== cpl-1 (Cathepsin L-like), Caenorhabditis elegans ==

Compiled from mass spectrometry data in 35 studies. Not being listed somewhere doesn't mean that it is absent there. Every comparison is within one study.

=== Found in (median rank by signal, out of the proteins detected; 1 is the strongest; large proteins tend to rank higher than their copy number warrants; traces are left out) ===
whole organism: no. 210 of 3800 (7 studies, 100 to 300)
embryo: no. 160 of 1900 (1 study)
dauer larva: no. 230 of 3100 (1 study)
whole worm: no. 170 of 1400 (1 study)
whole animal: no. 320 of 4300 (5 studies, 120 to 500)
whole body: no. 350 of 5100 (9 studies, middle half 260 to 480)
germline: no. 140 of 720 (1 study)
intestine: no. 240 of 2100 (1 study)
L4 larva: no. 380 of 3800 (2 studies, 340 to 430)
larva: no. 450 of 3300 (1 study)
young adult: no. 450 of 3000 (4 studies, 260 to 580)
gonad: no. 420 of 2500 (1 study)
adult worm: no. 390 of 2100 (1 study)
gravid adult: no. 560 of 3400 (1 study)

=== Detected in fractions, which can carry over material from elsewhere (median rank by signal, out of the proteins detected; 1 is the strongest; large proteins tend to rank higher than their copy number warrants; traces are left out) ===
L4 larva, mitochondria: no. 270 of 5900 (1 study)
whole animal, polysomes: no. 220 of 2900 (1 study)
whole-animal lysate, soluble fraction: no. 260 of 4000 (1 study)
whole animal, insoluble fraction: no. 420 of 3900 (1 study)
whole-animal lysate, insoluble fraction: no. 360 of 2700 (1 study)

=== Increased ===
single whole adult Caenorhabditis elegans worms; adult day 10 vs adult day 1: 5.8-fold (n=10)
single whole adult Caenorhabditis elegans worms; adult day 5 vs adult day 1: 4.2-fold (n=11)
insoluble fraction of lysate from non-synchronized hsp-17 deletion Caenorhabditis elegans heated at 37 °C; added Sip1 vs no added chaperone: 2.3-fold (n=4)
whole adult C. elegans worms; day 5 vs day 1 of adulthood, wild type: 1.7-fold (n=4)
whole adult C. elegans worms; day 15 vs day 1 of adulthood, wild type: 1.7-fold (n=4)
whole adult Caenorhabditis elegans worms fed E. coli HT115; adult day 12 vs adult day 2, both control RNAi: 2.5-fold (n=5)

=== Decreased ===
single whole aged Caenorhabditis elegans worms; mobility class C vs mobility class A: 1.6-fold (n=10)
single whole aged Caenorhabditis elegans worms; mobility class C vs mobility class B: 1.6-fold (n=10)
whole daf-2(e1370) mutant Caenorhabditis elegans larvae; L3 larvae (exiting dauer) vs dauer larvae: 2.3-fold (n=3)
whole Caenorhabditis elegans worms; ufd-3 mutant vs wild type: 1.8-fold (n=3)
whole day-5 adult Caenorhabditis elegans (smg-1 background strain PD8120) grown at 25°C; D76N β2-microglobulin expression vs control strain: 1.8-fold (n=3)

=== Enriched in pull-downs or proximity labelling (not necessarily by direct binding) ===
immunoprecipitates from embryonic extract of Caenorhabditis elegans expressing GFP-tagged SNA-1; GFP-SNA-1 anti-GFP pull-down vs control beads: 2.8-fold (n=3)

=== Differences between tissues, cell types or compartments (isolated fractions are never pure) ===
Caenorhabditis elegans; gonad vs intestine, single-worm tissue: 2.4-fold lower (n=6)
Caenorhabditis elegans; gonad vs intestine, tissue pooled from five worms: 3.4-fold lower (n=4)